== Compounds identified in a methanol extract of Streptomyces cattleya culture ==

Streptomyces cattleya is a soil actinomycete best known for producing the carbapenem antibiotic thienamycin and fluorinated metabolites. Wild-type cultures were grown in R5A, a rich medium containing yeast extract and casamino acids, and extracted with methanol. Compounds were named by matching fragment spectra to reference libraries, so the list is short and omits most of the cell's major metabolites.

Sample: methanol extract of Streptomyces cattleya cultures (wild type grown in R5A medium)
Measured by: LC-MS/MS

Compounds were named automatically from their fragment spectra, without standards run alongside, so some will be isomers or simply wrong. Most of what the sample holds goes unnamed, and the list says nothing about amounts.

cyclo(Tyr-Pro)
Deoxyguanosine
Glycyl-phenylalanine
Thr-Phe
Val-Pro-Pro
Val-Tyr

Cyclo(Tyr-Pro) is a diketopiperazine commonly reported from Streptomyces cultures. The short linear peptides (Gly-Phe, Thr-Phe, Val-Tyr, Val-Pro-Pro) may come partly from the peptide-rich yeast extract in the medium rather than from the bacterium itself, and dipeptide matches often cannot tell isomers apart.